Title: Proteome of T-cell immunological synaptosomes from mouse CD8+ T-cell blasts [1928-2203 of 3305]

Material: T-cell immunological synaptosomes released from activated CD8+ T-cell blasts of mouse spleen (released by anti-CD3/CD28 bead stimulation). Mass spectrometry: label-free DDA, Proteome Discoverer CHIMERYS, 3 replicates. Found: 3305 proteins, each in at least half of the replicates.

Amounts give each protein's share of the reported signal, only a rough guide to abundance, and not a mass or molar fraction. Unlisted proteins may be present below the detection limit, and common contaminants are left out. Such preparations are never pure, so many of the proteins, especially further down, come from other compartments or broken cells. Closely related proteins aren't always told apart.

- Spata13 Spermatogenesis-associated protein 13 — 13 ppm
- Snx17 Sorting nexin-17 — 13 ppm
- Aqr RNA helicase aquarius — 13 ppm
- Cul2 Cullin-2 — 13 ppm
- Cit Citron Rho-interacting kinase — 13 ppm
- Atad2 ATPase family AAA domain-containing protein 2 — 13 ppm
- Chic2 Cysteine-rich hydrophobic domain-containing protein 2 — 13 ppm
- Elp3 Elongator complex protein 3 — 13 ppm
- Acbd3 Golgi resident protein GCP60 — 13 ppm
- Frs2 Fibroblast growth factor receptor substrate 2 — 13 ppm
- Scarb2 Lysosome membrane protein 2 — 13 ppm
- Ppm1j Protein phosphatase 1J — 13 ppm
- Nap1l1 Nucleosome assembly protein 1-like 1 — 13 ppm
- Ndufv1 NADH dehydrogenase [ubiquinone] flavoprotein 1, mitochondrial — 13 ppm
- Fgr Tyrosine-protein kinase Fgr — 13 ppm
- Atp6v0d1 V-type proton ATPase subunit d 1 — 13 ppm
- Pdcd11 Protein RRP5 homolog — 13 ppm
- Xpr1 Solute carrier family 53 member 1 — 13 ppm
- Cox5b Cytochrome c oxidase subunit 5B, mitochondrial — 13 ppm
- Arl6ip1 ADP-ribosylation factor-like protein 6-interacting protein 1 — 12 ppm
- Slirp SRA stem-loop-interacting RNA-binding protein, mitochondrial — 12 ppm
- Baz2a Bromodomain adjacent to zinc finger domain protein 2A — 12 ppm
- B3galt4 Beta-1,3-galactosyltransferase 4 — 12 ppm
- Ddt D-dopachrome decarboxylase — 12 ppm
- Tbl3 Transducin beta-like protein 3 — 12 ppm
- Nomo1 BOS complex subunit NOMO1 — 12 ppm
- Nolc1 Nucleolar and coiled-body phosphoprotein 1 — 12 ppm
- Ap1s1 AP-1 complex subunit sigma-1A — 12 ppm
- Atrx Transcriptional regulator ATRX — 12 ppm
- Api5 Apoptosis inhibitor 5 — 12 ppm
- Mydgf Myeloid-derived growth factor — 12 ppm
- Ripor1 Rho family-interacting cell polarization regulator 1 — 12 ppm
- Tyms Thymidylate synthase — 12 ppm
- Cdc5l Cell division cycle 5-like protein — 12 ppm
- Fubp1 Far upstream element-binding protein 1 — 12 ppm
- Utp20 Small subunit processome component 20 homolog — 12 ppm
- Ipcef1 Interactor protein for cytohesin exchange factors 1 — 12 ppm
- Exoc7 Exocyst complex component 7 — 12 ppm
- Galnt2 Polypeptide N-acetylgalactosaminyltransferase 2 — 12 ppm
- Rbm25 RNA-binding protein 25 — 12 ppm
- Ints3 Integrator complex subunit 3 — 12 ppm
- Slc23a2 Solute carrier family 23 member 2 — 12 ppm
- Ppp1r12a Protein phosphatase 1 regulatory subunit 12A — 12 ppm
- Nsfl1c NSFL1 cofactor p47 — 12 ppm
- Cst7 Cystatin-F — 12 ppm
- Hadha Trifunctional enzyme subunit alpha, mitochondrial — 12 ppm
- Nutf2 Nuclear transport factor 2 — 12 ppm
- Dnmt3a DNA (cytosine-5)-methyltransferase 3A — 12 ppm
- Cops7b COP9 signalosome complex subunit 7b — 12 ppm
- Tecpr1 Tectonin beta-propeller repeat-containing protein 1 — 12 ppm
- Itga2 Integrin alpha-2 — 12 ppm
- Rad51 DNA repair protein RAD51 homolog 1 — 12 ppm
- Kif2a Kinesin-like protein KIF2A — 12 ppm
- Mmut Methylmalonyl-CoA mutase, mitochondrial — 12 ppm
- Rab23 Ras-related protein Rab-23 — 12 ppm
- Mrto4 mRNA turnover protein 4 homolog — 12 ppm
- Pgrmc2 Membrane-associated progesterone receptor component 2 — 12 ppm
- Sephs1 Selenide, water dikinase 1 — 12 ppm
- Las1l Ribosomal biogenesis protein LAS1L — 12 ppm
- Rbm28 RNA-binding protein 28 — 12 ppm
- Ndufb11 NADH dehydrogenase [ubiquinone] 1 beta subcomplex subunit 11, mitochondrial — 12 ppm
- Tubgcp2 Gamma-tubulin complex component 2 — 12 ppm
- Daam1 Disheveled-associated activator of morphogenesis 1 — 12 ppm
- Cstb Cystatin-B — 12 ppm
- Cd200 OX-2 membrane glycoprotein — 12 ppm
- Clcn5 H(+)/Cl(-) exchange transporter 5 — 12 ppm
- Ppp3r1 Calcineurin subunit B type 1 — 12 ppm
- Kbtbd11 Kelch repeat and BTB domain-containing protein 11 — 12 ppm
- Adi1 Acireductone dioxygenase — 12 ppm
- Man1a1 Mannosyl-oligosaccharide 1,2-alpha-mannosidase IA — 12 ppm
- Psmd4 26S proteasome non-ATPase regulatory subunit 4 — 12 ppm
- Fis1 Mitochondrial fission 1 protein — 12 ppm
- Ly6c2 Lymphocyte antigen 6C2 — 12 ppm
- Ap3b1 AP-3 complex subunit beta-1 — 11 ppm
- Gsr Glutathione reductase, mitochondrial — 11 ppm
- Mob2 MOB kinase activator 2 — 11 ppm
- Mtpn Myotrophin — 11 ppm
- Tma16 Translation machinery-associated protein 16 — 11 ppm
- Aak1 AP2-associated protein kinase 1 — 11 ppm
- Chm Rab proteins geranylgeranyltransferase component A 1 — 11 ppm
- Thoc2 THO complex subunit 2 — 11 ppm
- Psd4 PH and SEC7 domain-containing protein 4 — 11 ppm
- Pepd Xaa-Pro dipeptidase — 11 ppm
- Tiprl TIP41-like protein — 11 ppm
- Mlec Malectin — 11 ppm
- Stk11 Serine/threonine-protein kinase STK11 — 11 ppm
- Papola Poly(A) polymerase alpha — 11 ppm
- Rgs12 Regulator of G-protein signaling 12 — 11 ppm
- Ifi35 Interferon-induced 35 kDa protein homolog — 11 ppm
- Riok1 Serine/threonine-protein kinase RIO1 — 11 ppm
- Tnfrsf4 Tumor necrosis factor receptor superfamily member 4 — 11 ppm
- Agfg1 Arf-GAP domain and FG repeat-containing protein 1 — 11 ppm
- Trip12 E3 ubiquitin-protein ligase TRIP12 — 11 ppm
- Psmf1 Proteasome inhibitor PI31 subunit — 11 ppm
- Rps27l Small ribosomal subunit protein eS27-like — 11 ppm
- Sh2d2a SH2 domain-containing protein 2A — 11 ppm
- Smarcd1 SWI/SNF-related matrix-associated actin-dependent regulator of chromatin subfamily D member 1 — 11 ppm
- Xcl1 Lymphotactin — 11 ppm
- Dnajc8 DnaJ homolog subfamily C member 8 — 11 ppm
- Smc1a Structural maintenance of chromosomes protein 1A — 11 ppm
- Etfb Electron transfer flavoprotein subunit beta — 11 ppm
- Tor1aip1 Torsin-1A-interacting protein 1 — 11 ppm
- Isg20 Interferon-stimulated gene 20 kDa protein — 11 ppm
- Trappc9 Trafficking protein particle complex subunit 9 — 11 ppm
- Lancl2 LanC-like protein 2 — 11 ppm
- Map2k2 Dual specificity mitogen-activated protein kinase kinase 2 — 11 ppm
- Psme3 Proteasome activator complex subunit 3 — 11 ppm
- Nfkb2 Nuclear factor NF-kappa-B p100 subunit — 11 ppm
- Sar1a Small COPII coat GTPase SAR1A — 11 ppm
- Cisd2 CDGSH iron-sulfur domain-containing protein 2 — 11 ppm
- Paox Peroxisomal N(1)-acetyl-spermine/spermidine oxidase — 11 ppm
- Nmral1 NmrA-like family domain-containing protein 1 — 11 ppm
- Mad1l1 Mitotic spindle assembly checkpoint protein MAD1 — 11 ppm
- Vat1 Synaptic vesicle membrane protein VAT-1 homolog — 11 ppm
- Mup18 Major urinary protein 18 — 11 ppm
- Tomm20 Mitochondrial import receptor subunit TOM20 homolog — 11 ppm
- Kbtbd2 Kelch repeat and BTB domain-containing protein 2 — 11 ppm
- Ccnb2 G2/mitotic-specific cyclin-B2 — 11 ppm
- Pias4 E3 SUMO-protein ligase PIAS4 — 11 ppm
- Lrrc8d Volume-regulated anion channel subunit LRRC8D — 11 ppm
- Pigs GPI-anchor transamidase component PIGS — 10 ppm
- Sumo2 Small ubiquitin-related modifier 2 — 10 ppm
- Impdh1 Inosine-5'-monophosphate dehydrogenase 1 — 10 ppm
- Msra Mitochondrial peptide methionine sulfoxide reductase — 10 ppm
- Hist2h2aa1 Histone H2A type 2-A — 10 ppm
- Fus RNA-binding protein FUS — 10 ppm
- Rbpj Recombining binding protein suppressor of hairless — 10 ppm
- Sec23a Protein transport protein Sec23A — 10 ppm
- Ppm1g Protein phosphatase 1G — 10 ppm
- Lrp6 Low-density lipoprotein receptor-related protein 6 — 10 ppm
- Macf1 Microtubule-actin cross-linking factor 1, isoforms 1/2/3/4 — 10 ppm
- Psap Prosaposin — 10 ppm
- Ythdf3 YTH domain-containing family protein 3 — 10 ppm
- Thumpd1 THUMP domain-containing protein 1 — 10 ppm
- Vps16 Vacuolar protein sorting-associated protein 16 homolog — 10 ppm
- Cd1d1 Antigen-presenting glycoprotein CD1d1 — 10 ppm
- Gpd1l Glycerol-3-phosphate dehydrogenase 1-like protein — 10 ppm
- Tnfrsf8 Tumor necrosis factor receptor superfamily member 8 — 10 ppm
- Mapkapk2 MAP kinase-activated protein kinase 2 — 10 ppm
- Gpx1 Glutathione peroxidase 1 — 10 ppm
- Ly6e Lymphocyte antigen 6E — 10 ppm
- Cbr1 Carbonyl reductase [NADPH] 1 — 10 ppm
- Slc52a3 Solute carrier family 52, riboflavin transporter, member 3 — 10 ppm
- Crkl Crk-like protein — 10 ppm
- Grap GRB2-related adapter protein — 10 ppm
- Rps6ka5 Ribosomal protein S6 kinase alpha-5 — 10 ppm
- Grpel1 GrpE protein homolog 1, mitochondrial — 9.9 ppm
- Cd96 T-cell surface protein tactile — 9.9 ppm
- Plekhf2 Pleckstrin homology domain-containing family F member 2 — 9.9 ppm
- Elp1 Elongator complex protein 1 — 9.9 ppm
- Vwa5a von Willebrand factor A domain-containing protein 5A — 9.8 ppm
- Gsdmd Gasdermin-D — 9.8 ppm
- Rrp12 RRP12-like protein — 9.8 ppm
- IntS13 Integrator complex subunit 13 — 9.8 ppm
- Acot2 Acyl-coenzyme A thioesterase 2, mitochondrial — 9.7 ppm
- Kifc1 Kinesin-like protein KIFC1 — 9.7 ppm
- Sec11c Signal peptidase complex catalytic subunit SEC11C — 9.7 ppm
- Cyb5r3 NADH-cytochrome b5 reductase 3 — 9.7 ppm
- Rpl37a Large ribosomal subunit protein eL43 — 9.7 ppm
- Ranbp3 Ran-binding protein 3 — 9.7 ppm
- Pkp2 Plakophilin-2 — 9.7 ppm
- Slc39a14 Metal cation symporter ZIP14 — 9.7 ppm
- P4ha1 Prolyl 4-hydroxylase subunit alpha-1 — 9.7 ppm
- Cnbp CCHC-type zinc finger nucleic acid binding protein — 9.7 ppm
- Msantd2 Myb/SANT-like DNA-binding domain-containing protein 2 — 9.7 ppm
- Ube2o (E3-independent) E2 ubiquitin-conjugating enzyme UBE2O — 9.6 ppm
- S100a13 Protein S100-A13 — 9.6 ppm
- Tmx3 Protein disulfide-isomerase TMX3 — 9.6 ppm
- Akt1 RAC-alpha serine/threonine-protein kinase — 9.6 ppm
- Agap2 Arf-GAP with GTPase, ANK repeat and PH domain-containing protein 2 — 9.6 ppm
- Farsb Phenylalanine--tRNA ligase beta subunit — 9.6 ppm
- Magt1 Dolichyl-diphosphooligosaccharide--protein glycosyltransferase subunit MAGT1 — 9.6 ppm
- Atp2a3 Sarcoplasmic/endoplasmic reticulum calcium ATPase 3 — 9.6 ppm
- Nol9 Polynucleotide 5'-hydroxyl-kinase NOL9 — 9.6 ppm
- Ccdc25 Coiled-coil domain-containing protein 25 — 9.6 ppm
- Rpl7l1 Large ribosomal subunit protein uL30-like 1 — 9.6 ppm
- Myo1e Unconventional myosin-Ie — 9.6 ppm
- Wdr44 WD repeat-containing protein 44 — 9.5 ppm
- Cd86 T-lymphocyte activation antigen CD86 — 9.5 ppm
- Laptm5 Lysosomal-associated transmembrane protein 5 — 9.5 ppm
- Ctsb Cathepsin B — 9.5 ppm
- Cnot9 CCR4-NOT transcription complex subunit 9 — 9.5 ppm
- Tex2 Testis-expressed protein 2 — 9.4 ppm
- Tm9sf4 Transmembrane 9 superfamily member 4 — 9.4 ppm
- Lmnb2 Lamin-B2 — 9.4 ppm
- Stk17b Serine/threonine-protein kinase 17B — 9.4 ppm
- Osgep tRNA N6-adenosine threonylcarbamoyltransferase — 9.4 ppm
- Kif20b Kinesin-like protein KIF20B — 9.4 ppm
- Rida 2-iminobutanoate/2-iminopropanoate deaminase — 9.4 ppm
- Lpcat3 Lysophospholipid acyltransferase 5 — 9.4 ppm
- Neil3 Endonuclease 8-like 3 — 9.3 ppm
- Inpp4b Type II inositol 3,4-bisphosphate 4-phosphatase — 9.3 ppm
- Snu13 NHP2-like protein 1 — 9.3 ppm
- Slc28a2 Sodium/nucleoside cotransporter 2 — 9.3 ppm
- Arhgap25 Rho GTPase-activating protein 25 — 9.3 ppm
- Ptgir Prostacyclin receptor — 9.3 ppm
- Utp14a U3 small nucleolar RNA-associated protein 14 homolog A — 9.3 ppm
- Smarcc2 SWI/SNF complex subunit SMARCC2 — 9.3 ppm
- Galnt7 N-acetylgalactosaminyltransferase 7 — 9.3 ppm
- Polr2h DNA-directed RNA polymerases I, II, and III subunit RPABC3 — 9.2 ppm
- Arfgef2 Brefeldin A-inhibited guanine nucleotide-exchange protein 2 — 9.2 ppm
- Mios GATOR2 complex protein MIOS — 9.2 ppm
- Armh3 Armadillo-like helical domain-containing protein 3 — 9.2 ppm
- Gar1 H/ACA ribonucleoprotein complex subunit 1 — 9.2 ppm
- Abhd16a Phosphatidylserine lipase ABHD16A — 9.2 ppm
- Ap1g2 AP-1 complex subunit gamma-like 2 — 9.1 ppm
- Dcp1a mRNA-decapping enzyme 1A — 9.1 ppm
- Trabd TraB domain-containing protein — 9.1 ppm
- Sec13 Protein SEC13 homolog — 9.1 ppm
- Lats1 Serine/threonine-protein kinase LATS1 — 9.1 ppm
- Idh3a Isocitrate dehydrogenase [NAD] subunit alpha, mitochondrial — 9.1 ppm
- Tmem160 Transmembrane protein 160 — 9 ppm
- Lamtor1 Ragulator complex protein LAMTOR1 — 9 ppm
- Cactin Splicing factor Cactin — 9 ppm
- Sec62 Translocation protein SEC62 — 9 ppm
- Sec23ip SEC23-interacting protein — 9 ppm
- Anapc4 Anaphase-promoting complex subunit 4 — 9 ppm
- Pdxdc1 Pyridoxal-dependent decarboxylase domain-containing protein 1 — 9 ppm
- Cdan1 Codanin-1 — 8.9 ppm
- Man2b2 Epididymis-specific alpha-mannosidase — 8.9 ppm
- Cops5 COP9 signalosome complex subunit 5 — 8.9 ppm
- Ctla4 Cytotoxic T-lymphocyte protein 4 — 8.9 ppm
- Prag1 Inactive tyrosine-protein kinase PRAG1 — 8.9 ppm
- Akr1c13 Aldo-keto reductase family 1 member C13 — 8.9 ppm
- Map4 Microtubule-associated protein 4 — 8.8 ppm
- Denr Density-regulated protein — 8.8 ppm
- Sf3a3 Splicing factor 3A subunit 3 — 8.8 ppm
- Gmpr2 GMP reductase 2 — 8.8 ppm
- Tmem230 Transmembrane protein 230 — 8.7 ppm
- Scfd2 Sec1 family domain-containing protein 2 — 8.7 ppm
- Pyhin1 Pyrin and HIN domain-containing protein 1 — 8.7 ppm
- Mob3a MOB kinase activator 3A — 8.7 ppm
- Ggt1 Glutathione hydrolase 1 proenzyme — 8.7 ppm
- Pbdc1 Protein PBDC1 — 8.6 ppm
- Dtymk Thymidylate kinase — 8.6 ppm
- Pip4k2b Phosphatidylinositol 5-phosphate 4-kinase type-2 beta — 8.6 ppm
- Akt2 RAC-beta serine/threonine-protein kinase — 8.6 ppm
- Ufc1 Ubiquitin-fold modifier-conjugating enzyme 1 — 8.6 ppm
- Tada1 Transcriptional adapter 1 — 8.6 ppm
- Gtpbp1 GTP-binding protein 1 — 8.6 ppm
- Msh2 DNA mismatch repair protein Msh2 — 8.6 ppm
- Eps15l1 Epidermal growth factor receptor substrate 15-like 1 — 8.5 ppm
- Nup155 Nuclear pore complex protein Nup155 — 8.5 ppm
- Ccnb1 G2/mitotic-specific cyclin-B1 — 8.5 ppm
- Tango2 Transport and Golgi organization 2 homolog — 8.5 ppm
- Itpa Inosine triphosphate pyrophosphatase — 8.5 ppm
- Limd1 LIM domain-containing protein 1 — 8.5 ppm
- Pgam5 Serine/threonine-protein phosphatase PGAM5, mitochondrial — 8.5 ppm
- Xpnpep1 Xaa-Pro aminopeptidase 1 — 8.5 ppm
- Git2 ARF GTPase-activating protein GIT2 — 8.4 ppm
- Mrps34 Small ribosomal subunit protein mS34 — 8.4 ppm
- Fam151b Protein FAM151B — 8.4 ppm
- Rbm22 Pre-mRNA-splicing factor RBM22 — 8.4 ppm
- Znrf2 E3 ubiquitin-protein ligase ZNRF2 — 8.4 ppm
- Pak1ip1 p21-activated protein kinase-interacting protein 1 — 8.4 ppm
- Yy1 Transcriptional repressor protein YY1 — 8.4 ppm
- Cyria CYFIP-related Rac1 interactor A — 8.4 ppm
- Prp4k Serine/threonine-protein kinase PRP4 homolog — 8.4 ppm
- Rdh11 Retinol dehydrogenase 11 — 8.4 ppm
- Stim1 Stromal interaction molecule 1 — 8.4 ppm
- Traf3 TNF receptor-associated factor 3 — 8.3 ppm
- Dlst Dihydrolipoyllysine-residue succinyltransferase component of 2-oxoglutarate dehydrogenase complex, mitochondrial — 8.3 ppm
- Pelp1 Proline-, glutamic acid- and leucine-rich protein 1 — 8.3 ppm
- Sash3 SAM and SH3 domain-containing protein 3 — 8.3 ppm
- Them6 Protein THEM6 — 8.3 ppm
- Dennd4b DENN domain-containing protein 4B — 8.3 ppm
- Tmem50a Transmembrane protein 50A — 8.3 ppm
- Mtmr3 Phosphatidylinositol-3,5-bisphosphate 3-phosphatase MTMR3 — 8.2 ppm
- Slc26a2 Sulfate transporter — 8.2 ppm
- Tpd52l2 Tumor protein D54 — 8.2 ppm
- Pgrmc1 Membrane-associated progesterone receptor component 1 — 8.2 ppm
- Nckap1 Nck-associated protein 1 — 8.2 ppm
- Usp15 Ubiquitin carboxyl-terminal hydrolase 15 — 8.2 ppm
- Galnt12 Polypeptide N-acetylgalactosaminyltransferase 12 — 8.2 ppm
- Vma12 Vacuolar ATPase assembly protein VMA12 — 8.2 ppm
- Extl3 Exostosin-like 3 — 8.2 ppm